SCG3, Secretogranin-3 in Macaca mulatta

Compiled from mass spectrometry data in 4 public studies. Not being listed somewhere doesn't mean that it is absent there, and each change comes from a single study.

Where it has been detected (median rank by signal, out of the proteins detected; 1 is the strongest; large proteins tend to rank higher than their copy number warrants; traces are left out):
cerebrospinal fluid	rank 45 of 750 (1 study)
pituitary gland	rank 250 of 7200 (1 study)
hippocampus	rank 1900 of 5800 (1 study)
frontal pole	rank 2000 of 6000 (1 study)
superior temporal gyrus	rank 2100 of 6000 (1 study)
seminal plasma	rank 1100 of 1600 (1 study)
supramarginal gyrus	rank 2300 of 6200 (1 study)
hypothalamus	rank 2300 of 6100 (1 study)
pancreas	rank 2300 of 5300 (1 study)
duodenum	rank 3000 of 5900 (1 study)
adrenal gland	rank 3600 of 7100 (1 study)

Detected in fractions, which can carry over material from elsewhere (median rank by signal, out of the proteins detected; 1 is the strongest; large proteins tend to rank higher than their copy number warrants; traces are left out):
prefrontal cortex, heat-stable fraction	rank 200 of 1200 (1 study)